# LOC_Os03g08810 Expressed protein in Oryza sativa

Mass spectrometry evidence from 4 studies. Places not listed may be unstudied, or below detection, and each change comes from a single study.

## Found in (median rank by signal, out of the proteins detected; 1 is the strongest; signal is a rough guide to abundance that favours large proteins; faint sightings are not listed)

- cultured cells [#910 of 1900 (1 study)]
- shoot [#2800 of 4300 (1 study)]
- shoot (Oryza sativa with Rhizoctonia solani) [#3000 of 4300 (1 study)]
- leaf [#4500 of 8200 (2 studies, 2800 to 6300)]